Small nuclear ribonucleoprotein E (SNRPE), Equus caballus

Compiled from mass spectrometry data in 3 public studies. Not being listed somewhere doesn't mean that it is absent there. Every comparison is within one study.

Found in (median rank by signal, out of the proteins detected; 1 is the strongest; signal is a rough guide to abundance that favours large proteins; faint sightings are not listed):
- endometrium — #430 of 2000 (1 study)
- deep digital flexor tendon — #780 of 3900 (1 study)
- common digital extensor tendon — #940 of 3800 (1 study)
- superficial digital flexor tendon — #1100 of 4600 (1 study)
- myofibroblasts — #1400 of 3200 (1 study)